Proteome of xanthocillin X-resistant Acinetobacter baumannii ATCC 19606 strains compared with the wild-type parent (1 to 170 of 341)

Xanthocillin X is an isonitrile natural product that kills Acinetobacter baumannii at nanomolar concentrations. It binds heme and disturbs heme biosynthesis, which leads to porphyrin accumulation and stress. Strains selected for resistance carry a conserved mutation in porphobilinogen synthase, an early enzyme of heme biosynthesis. Here whole-cell proteomes of three independently selected resistant strains, pooled as one group, are compared with the wild-type parent strain.

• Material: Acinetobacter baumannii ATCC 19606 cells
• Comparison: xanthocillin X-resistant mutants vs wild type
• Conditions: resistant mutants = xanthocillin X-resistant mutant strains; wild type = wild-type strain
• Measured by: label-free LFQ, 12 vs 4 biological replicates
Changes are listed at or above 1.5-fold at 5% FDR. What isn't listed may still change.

Of 2275 proteins compared, 203 were higher and 138 lower in “resistant mutants” than in “wild type”.

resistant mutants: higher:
• HMPREF0010_03607 – Uncharacterized protein [D0CFS7] [120-fold, 12/12 agree, q=5e-12]
• HMPREF0010_03387 – RND transporter, HAE1/HME family, permease protein [D0CF96] [53-fold, 12/12 agree, q=1e-16]
• HMPREF0010_03386 – Efflux transporter, RND family, MFP subunit [D0CF95] [40-fold, 12/12 agree, q=3e-17]
• HMPREF0010_00993 – Iron-containing redox enzyme family protein [D0C8B3] [29-fold, 12/12 agree, q=9e-10]
• HMPREF0010_01570 – Hep/Hag repeat protein [D0C912] [28-fold, 12/12 agree, q=2e-12]
• HMPREF0010_03029 – Uncharacterized protein [D0CE49] [26-fold, 12/12 agree, q=8e-14]
• HMPREF0010_03030 – SMI1/KNR4 family protein [D0CE50] [19-fold, 12/12 agree, q=1e-16]
• HMPREF0010_03608 – DUF4142 domain-containing protein [D0CFS8] [18-fold, 12/12 agree, q=1e-10]
• HMPREF0010_00990 – Uncharacterized protein [D0C8B0] [16-fold, 12/12 agree, q=3e-08]
• HMPREF0010_00094 – Acyl-CoA dehydrogenase [D0C5R4] [11-fold, 12/12 agree, q=6e-08]
• pgaA – Poly-beta-1,6 N-acetyl-D-glucosamine export porin PgaA [D0C5Z9] [11-fold, 12/12 agree, q=8e-07]
• HMPREF0010_00992 – Catalase [D0C8B2] [9.7-fold, 12/12 agree, q=7e-14]
• HMPREF0010_00991 – Oxidoreductase, short chain dehydrogenase/reductase family protein [D0C8B1] [9-fold, 12/12 agree, q=7e-09]
• pgaB – Poly-beta-1,6-N-acetyl-D-glucosamine N-deacetylase PgaB [D0C600] [9-fold, 12/12 agree, q=3e-06]
• HMPREF0010_02815 – Entericidin EcnA/B family protein [D0CDI5] [8.4-fold, 12/12 agree, q=0.0001]
• HMPREF0010_00093 – Uncharacterized protein [D0C5R3] [8.1-fold, 12/12 agree, q=4e-09]
• HMPREF0010_00879 – Transcriptional regulator, TetR family [D0C7Z9] [8.1-fold, 12/12 agree, q=3e-14]
• otsB – Trehalose 6-phosphate phosphatase [D0C9J3] [8-fold, 12/12 agree, q=3e-07]
• HMPREF0010_00996 – Surface antigen [D0C8B6] [8-fold, 12/12 agree, q=7e-09]
• HMPREF0010_01305 – Putative alpha,alpha-trehalose-phosphate synthase (UDP-forming) [D0C9J2] [8-fold, 12/12 agree, q=1e-07]
• HMPREF0010_01701 – Iron-containing redox enzyme family protein [D0CAC1] [7.5-fold, 12/12 agree, q=3e-08]
• HMPREF0010_01702 – Transcriptional regulator, TetR family [D0CAC2] [5.5-fold, 12/12 agree, q=3e-07]
• HMPREF0010_03231 – Putative acetyl-coenzyme A synthetase [D0CEQ1] [4.7-fold, 12/12 agree, q=5e-06]
• HMPREF0010_01237 – Uncharacterized protein [D0C9C4] [4.4-fold, 12/12 agree, q=6e-10]
• HMPREF0010_02084 – Reverse transcriptase domain-containing protein [D0CBF4] [4.3-fold, 12/12 agree, q=6e-10]
• HMPREF0010_01876 – Uncharacterized protein [D0CAU6] [4.2-fold, 12/12 agree, q=4e-06]
• HMPREF0010_00111 – Spore Coat Protein U domain protein [D0C5T1] [4.1-fold, 12/12 agree, q=7e-11]
• HMPREF0010_00678 – Acetoin:2,6-dichlorophenolindophenol oxidoreductase, alpha subunit [D0C7E8] [4.1-fold, 12/12 agree, q=4e-11]
• HMPREF0010_01450 – Rhs element Vgr protein [D0C9Y7] [3.9-fold, 12/12 agree, q=1e-05]
• csuE – Protein CsuE [D0C5T4] [3.9-fold, 12/12 agree, q=6e-09]
• HMPREF0010_01443 – Uncharacterized protein [D0C9Y0] [3.9-fold, 12/12 agree, q=5e-12]
• HMPREF0010_00113 – Fimbrial usher protein [D0C5T3] [3.8-fold, 12/12 agree, q=9e-13]
• csuC – Protein CsuC [D0C5T2] [3.7-fold, 12/12 agree, q=7e-12]
• HMPREF0010_00676 – Dihydrolipoamide acetyltransferase component of pyruvate dehydrogenase complex [D0C7E6] [3.7-fold, 12/12 agree, q=9e-13]
• HMPREF0010_00110 – SCPU domain-containing protein [D0C5T0] [3.6-fold, 12/12 agree, q=6e-08]
• acoB – TPP-dependent acetoin dehydrogenase complex, E1 component, beta subunit [D0C7E7] [3.6-fold, 12/12 agree, q=2e-11]
• HMPREF0010_00641 – DUF3298 domain-containing protein [D0C7B1] [3.5-fold, 12/12 agree, q=4e-10]
• HMPREF0010_01961 – H-NS histone family protein [D0CB31] [3.4-fold, 8/8 agree, q=0.03]
• HMPREF0010_00109 – Spore Coat Protein U domain protein [D0C5S9] [3.4-fold, 12/12 agree, q=2e-10]
• HMPREF0010_01632 – STAS domain protein [D0CA52] [3.2-fold, 12/12 agree, q=7e-07]
• HMPREF0010_03421 – Glyoxalase family protein [D0CFD0] [3.2-fold, 12/12 agree, q=0.0009]
• hppD – 4-hydroxyphenylpyruvate dioxygenase [D0CFC8] [3.2-fold, 12/12 agree, q=0.0004]
• HMPREF0010_01439 – Uncharacterized protein [D0C9X6] [3.2-fold, 12/12 agree, q=1e-10]
• HMPREF0010_01071 – SUFU domain-containing protein [D0C8J1] [3-fold, 12/12 agree, q=7e-12]
• HMPREF0010_03613 – Phage protein F-like protein [D0CFT3] [3-fold, 12/12 agree, q=0.002]
• HMPREF0010_00673 – Putative chlorophyll synthesis pathway protein BchC [D0C7E3] [3-fold, 12/12 agree, q=6e-10]
• cah – Carbonate dehydratase [D0CCK7] [3-fold, 12/12 agree, q=9e-05]
• HMPREF0010_03604 – Beta family protein [D0CFS4] [3-fold, 12/12 agree, q=1e-10]
• maiA – Maleylacetoacetate isomerase [D0CFD1] [2.9-fold, 12/12 agree, q=6e-05]
• HMPREF0010_01238 – Uncharacterized protein [D0C9C5] [2.9-fold, 12/12 agree, q=1e-05]
• HMPREF0010_03006 – Peptidase, M48 family [D0CE26] [2.9-fold, 12/12 agree, q=4e-09]
• HMPREF0010_00636 – 3-hydroxybutyrate dehydrogenase [D0C7A6] [2.9-fold, 12/12 agree, q=5e-10]
• HMPREF0010_01438 – Uncharacterized protein [D0C9X5] [2.9-fold, 12/12 agree, q=3e-10]
• HMPREF0010_03007 – DUF898 domain-containing protein [D0CE27] [2.8-fold, 12/12 agree, q=8e-06]
• HMPREF0010_01125 – Type VI secretion protein, VC_A0107 family [D0C8P5] [2.7-fold, 12/12 agree, q=2e-09]
• HMPREF0010_02166 – Uncharacterized protein [D0CBN6] [2.7-fold, 12/12 agree, q=2e-07]
• HMPREF0010_00098 – BOF domain-containing protein [D0C5R8] [2.7-fold, 12/12 agree, q=0.001]
• HMPREF0010_00610 – Uncharacterized protein [D0C780] [2.7-fold, 12/12 agree, q=1e-07]
• fahA – Fumarylacetoacetase [D0CFD2] [2.7-fold, 12/12 agree, q=0.0002]
• HMPREF0010_00304 – Transcriptional regulator, TetR family [D0C6C4] [2.7-fold, 12/12 agree, q=2e-06]
• HMPREF0010_00470 – Rieske [2Fe-2S] domain protein [D0C6U0] [2.7-fold, 11/11 agree, q=0.0001]
• HMPREF0010_00472 – Oxidoreductase, short chain dehydrogenase/reductase family protein [D0C6U2] [2.7-fold, 12/12 agree, q=4e-08]
• HMPREF0010_01440 – Uncharacterized protein [D0C9X7] [2.7-fold, 12/12 agree, q=2e-09]
• HMPREF0010_01436 – Uncharacterized protein [D0C9X3] [2.6-fold, 12/12 agree, q=2e-05]
• HMPREF0010_00694 – Uncharacterized protein [D0C7G4] [2.6-fold, 10/10 agree, q=0.0003]
• HMPREF0010_02194 – DnaJ domain protein [D0CBR4] [2.6-fold, 12/12 agree, q=8e-08]
• HMPREF0010_01124 – Type VI secretion protein, EvpB/VC_A0108 family [D0C8P4] [2.5-fold, 12/12 agree, q=8e-14]
• HMPREF0010_02760 – Antioxidant, AhpC/TSA family [D0CDD0] [2.5-fold, 12/12 agree, q=9e-05]
• HMPREF0010_01944 – Gly-zipper_YMGG domain-containing protein [D0CB14] [2.5-fold, 12/12 agree, q=9e-08]
• HMPREF0010_01607 – Uncharacterized protein [D0C949] [2.5-fold, 12/12 agree, q=0.0002]
• HMPREF0010_00108 – Transcriptional regulator, TetR family [D0C5S8] [2.4-fold, 12/12 agree, q=1e-08]
• HMPREF0010_02352 – OmpW family protein [D0CC72] [2.4-fold, 12/12 agree, q=0.01]
• HMPREF0010_01126 – Uncharacterized protein [D0C8P6] [2.4-fold, 12/12 agree, q=8e-10]
• HMPREF0010_02926 – DUF4258 domain-containing protein [D0CDU6] [2.4-fold, 12/12 agree, q=0.01]

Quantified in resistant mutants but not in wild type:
• HMPREF0010_00272 – DNA breaking-rejoining protein [D0C692] [12/12 replicates]
• HMPREF0010_00938 – FMN-dependent oxidoreductase, nitrilotriacetate monooxygenase family [D0C858] [12/12 replicates]
• pgaD – Poly-beta-1,6-N-acetyl-D-glucosamine biosynthesis protein PgaD [D0C602] [12/12 replicates]
• HMPREF0010_00989 – Stress-induced protein [D0C8A9] [12/12 replicates]
• HMPREF0010_00096 – Methyltransferase domain protein [D0C5R6] [12/12 replicates]
• HMPREF0010_00609 – Uncharacterized protein [D0C779] [11/12 replicates]
• HMPREF0010_03028 – DUF4265 domain-containing protein [D0CE48] [12/12 replicates]
• HMPREF0010_00855 – Gram-negative pili assembly chaperone domain protein [D0C7X5] [12/12 replicates]
• HMPREF0010_00373 – Abasic site processing protein [D0C6J3] [11/12 replicates]
• HMPREF0010_00971 – Uncharacterized protein [D0C891] [12/12 replicates]
• budC – Diacetyl reductase ((R)-acetoin forming) [D0C7E4] [10/12 replicates]
• HMPREF0010_03619 – Uncharacterized protein [D0CFT9] [12/12 replicates]

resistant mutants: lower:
• HMPREF0010_02413 – Uncharacterized protein [D0CCD3] [21-fold, 12/12 agree, q=5e-07]
• HMPREF0010_02378 – Uncharacterized protein [D0CC98] [7.3-fold, 10/10 agree, q=1e-06]
• HMPREF0010_02412 – Phage protein [D0CCD2] [6.2-fold, 3/3 agree, q=0.001]
• HMPREF0010_02394 – Uncharacterized protein [D0CCB4] [5.5-fold, 5/5 agree, q=6e-06]
• HMPREF0010_03691 – Cytochrome b562 [D0CG11] [5.4-fold, 11/11 agree, q=2e-05]
• pilG – Protein PilG [D0CDH8] [5.2-fold, 8/8 agree, q=3e-08]
• HMPREF0010_02397 – Uncharacterized protein [D0CCB7] [5.2-fold, 10/10 agree, q=2e-07]
• HMPREF0010_03510 – Metallo-beta-lactamase domain protein [D0CF44] [5.2-fold, 12/12 agree, q=2e-08]
• HMPREF0010_01579 – Uncharacterized protein [D0C921] [4.5-fold, 12/12 agree, q=0.0006]
• HMPREF0010_00006 – Toxin-antitoxin system, toxin component, Bro domain protein [D0C5H6] [4.5-fold, 4/4 agree, q=0.0004]
• HMPREF0010_03081 – Uncharacterized protein [D0CEA1] [4-fold, 4/4 agree, q=0.0002]
• thiC – Phosphomethylpyrimidine synthase [D0CB46] [4-fold, 12/12 agree, q=0.0002]
• HMPREF0010_02504 – Sulfate ABC transporter, sulfate-binding protein [D0CCM4] [3.8-fold, 10/10 agree, q=5e-07]
• HMPREF0010_02390 – Uncharacterized protein [D0CCB0] [3.6-fold, 2/2 agree, q=0.002]
• HMPREF0010_01622 – Uncharacterized protein [D0C964] [2.9-fold, 6/6 agree, q=0.0006]
• HMPREF0010_02381 – Pentapeptide repeat protein [D0CCA1] [2.9-fold, 4/4 agree, q=2e-05]
• HMPREF0010_02743 – Stearoyl-CoA 9-desaturase [D0CDB3] [2.9-fold, 12/12 agree, q=9e-05]
• HMPREF0010_03090 – XRE family transcriptional regulator [D0CEB0] [2.7-fold, 2/2 agree, q=0.003]
• HMPREF0010_00516 – POTRA domain protein, ShlB-type [D0C6Y6] [2.7-fold, 12/12 agree, q=5e-09]
• HMPREF0010_00269 – TonB-dependent siderophore receptor [D0C689] [2.5-fold, 10/10 agree, q=0.0001]
• HMPREF0010_01585 – Uncharacterized protein [D0C927] [2.5-fold, 6/6 agree, q=0.002]
• HMPREF0010_03493 – TonB-dependent siderophore receptor [D0CFK2] [2.5-fold, 12/12 agree, q=6e-08]
• HMPREF0010_01577 – Uncharacterized protein [D0C919] [2.4-fold, 12/12 agree, q=0.0001]
• HMPREF0010_02949 – Transcriptional regulator SutA RNAP-binding domain-containing protein [D0CDW9] [2.3-fold, 12/12 agree, q=5e-05]
• glsA – Glutaminase [D0CA33] [2.3-fold, 12/12 agree, q=0.0005]
• HMPREF0010_02463 – Endonuclease [D0CCI3] [2.3-fold, 12/12 agree, q=8e-07]
• HMPREF0010_00336 – SHOCT domain-containing protein [D0C6F6] [2.3-fold, 12/12 agree, q=0.0005]
• HMPREF0010_02621 – Transcriptional regulator, Rrf2 family [D0CCZ1] [2.2-fold, 3/3 agree, q=0.01]
• HMPREF0010_03162 – Uncharacterized protein [D0CEI2] [2.2-fold, 2/2 agree, q=0.003]
• aspA – Aspartate ammonia-lyase [D0C7C1] [2.2-fold, 12/12 agree, q=0.007]
• HMPREF0010_02172 – Sulfate ABC transporter, sulfate-binding protein [D0CBP2] [2.2-fold, 12/12 agree, q=9e-05]
• tauD – Taurine dioxygenase [D0C852] [2.2-fold, 6/6 agree, q=0.0008]
• HMPREF0010_03590 – Replication terminator protein [D0CFR0] [2.2-fold, 8/8 agree, q=0.0007]
• HMPREF0010_03758 – Uncharacterized protein [D0CG78] [2.1-fold, 11/12 agree, q=0.02]
• HMPREF0010_00331 – Sulfurtransferase complex subunit TusC [D0C6F1] [2.1-fold, 12/12 agree, q=0.0001]
• HMPREF0010_02586 – Uncharacterized protein [D0CCV6] [2-fold, 12/12 agree, q=8e-07]
• nuoN – NADH-quinone oxidoreductase subunit N [D0C9F2] [2-fold, 12/12 agree, q=0.0004]
• HMPREF0010_01856 – Putative methyltransferase [D0CAS6] [2-fold, 12/12 agree, q=1e-05]
• HMPREF0010_03113 – Uncharacterized protein [D0CED3] [2-fold, 5/5 agree, q=0.0007]
• thiM – Hydroxyethylthiazole kinase [D0C665] [2-fold, 12/12 agree, q=6e-05]
• agcS – Amino acid carrier protein [D0CDJ7] [2-fold, 12/12 agree, q=4e-05]
• HMPREF0010_02096 – Tim44 domain-containing protein [D0CBG6] [1.9-fold, 12/12 agree, q=5e-08]
• HMPREF0010_01314 – Segregation and condensation protein A [D0C9K1] [1.9-fold, 12/12 agree, q=0.002]
• HMPREF0010_03021 – SnoaL-like polyketide cyclase [D0CE41] [1.9-fold, 12/12 agree, q=2e-07]
• rpe – Ribulose-phosphate 3-epimerase [D0C994] [1.9-fold, 12/12 agree, q=4e-05]
• maeA – NAD-dependent malic enzyme [D0CEL8] [1.9-fold, 12/12 agree, q=1e-09]
• tusE – Sulfurtransferase [D0C6E9] [1.9-fold, 12/12 agree, q=0.0001]
• HMPREF0010_02691 – Uncharacterized protein [D0CD61] [1.9-fold, 12/12 agree, q=2e-05]
• hflD – High frequency lysogenization protein HflD homolog [D0CBY4] [1.9-fold, 12/12 agree, q=6e-05]
• HMPREF0010_02234 – Uncharacterized protein [D0CBV4] [1.8-fold, 12/12 agree, q=1e-05]
• HMPREF0010_03174 – LysM domain protein [D0CEJ4] [1.8-fold, 8/8 agree, q=0.0001]
• HMPREF0010_02766 – Acetyltransferase, GNAT family [D0CDD6] [1.8-fold, 12/12 agree, q=0.0009]
• HMPREF0010_03407 – UPF0260 protein HMPREF0010_03407 [D0CFB6] [1.8-fold, 12/12 agree, q=0.002]
• HMPREF0010_00976 – ABC transporter, substrate-binding protein, family 3 [D0C896] [1.8-fold, 12/12 agree, q=1e-05]
• bfr – Bacterioferritin [D0C9J0] [1.8-fold, 12/12 agree, q=0.0002]
• HMPREF0010_00558 – Uncharacterized protein [D0C728] [1.8-fold, 12/12 agree, q=0.002]
• HMPREF0010_00019 – Exonuclease [D0C5I9] [1.8-fold, 12/12 agree, q=0.002]
• HMPREF0010_00580 – Helicase C-terminal domain protein [D0C750] [1.8-fold, 12/12 agree, q=1e-05]
• HMPREF0010_01600 – Phage antitermination protein Q [D0C942] [1.8-fold, 8/8 agree, q=0.0003]
• HMPREF0010_01784 – Transport energizing protein, ExbD/TolR family [D0CAK4] [1.8-fold, 12/12 agree, q=0.0006]
• HMPREF0010_02253 – Transcriptional regulator, AsnC family [D0CBX3] [1.7-fold, 12/12 agree, q=0.0003]
• dhaT – 1,3-propanediol dehydrogenase [D0C662] [1.7-fold, 12/12 agree, q=1e-06]
• HMPREF0010_02236 – Adenylate cyclase [D0CBV6] [1.7-fold, 12/12 agree, q=4e-06]
• HMPREF0010_01716 – Bax inhibitor-1/YccA family protein [D0CAD6] [1.7-fold, 12/12 agree, q=0.002]
• HMPREF0010_00600 – Fimbrial protein [D0C770] [1.7-fold, 12/12 agree, q=0.0001]
• pyrD – Dihydroorotate dehydrogenase (quinone) [D0C5P5] [1.7-fold, 12/12 agree, q=5e-08]
• HMPREF0010_01519 – Hydrolase, alpha/beta domain protein [D0C8W1] [1.7-fold, 12/12 agree, q=0.0001]
• gltT – Probable proton/glutamate-aspartate symporter [D0CAM9] [1.7-fold, 11/11 agree, q=0.004]
• HMPREF0010_02059 – Putative ribosomal protein L11 methyltransferase [D0CBC9] [1.7-fold, 12/12 agree, q=0.0008]
• panC – Pantothenate synthetase [D0CA88] [1.7-fold, 12/12 agree, q=5e-08]
• HMPREF0010_03711 – DUF2147 domain-containing protein [D0CG31] [1.7-fold, 12/12 agree, q=5e-05]
• HMPREF0010_00009 – Uncharacterized protein [D0C5H9] [1.7-fold, 11/11 agree, q=0.004]
• HMPREF0010_03247 – Oxidoreductase, short chain dehydrogenase/reductase family protein [D0CER7] [1.7-fold, 4/4 agree, q=0.04]

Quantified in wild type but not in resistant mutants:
• HMPREF0010_02922 – Phage tail protein C-terminal domain-containing protein [D0CDU2] [4/4 replicates]
• HMPREF0010_02375 – Uncharacterized protein [D0CC95] [4/4 replicates]
• D0CEA3 – Uncharacterized protein [4/4 replicates]
• HMPREF0010_03114 – Uncharacterized protein [D0CED4] [4/4 replicates]
• HMPREF0010_02960 – Uncharacterized protein [D0CDY0] [4/4 replicates]
• HMPREF0010_02423 – Uncharacterized protein [D0CCE3] [4/4 replicates]
• HMPREF0010_02289 – Transcriptional regulator, TetR family [D0CC09] [4/4 replicates]
• HMPREF0010_02410 – DUF4055 domain-containing protein [D0CCD0] [4/4 replicates]
• HMPREF0010_03121 – Uncharacterized protein [D0CEE1] [4/4 replicates]
• HMPREF0010_01813 – Uncharacterized protein [D0CAN3] [4/4 replicates]
• HMPREF0010_02399 – Uncharacterized protein [D0CCB9] [4/4 replicates]

Both the permease and membrane-fusion subunits of an RND-family efflux pump rise strongly in the resistant strains, along with the poly-beta-1,6-N-acetylglucosamine export and deacetylase proteins PgaA and PgaB and a catalase. A cluster of phage-related and uncharacterized proteins with neighbouring gene numbers falls or is not detected, which suggests a change in a prophage region. The three resistant strains were selected separately and may carry mutations other than the shared porphobilinogen synthase change. The 12 resistant samples are repeat measurements of these three strains, not 12 independent strains.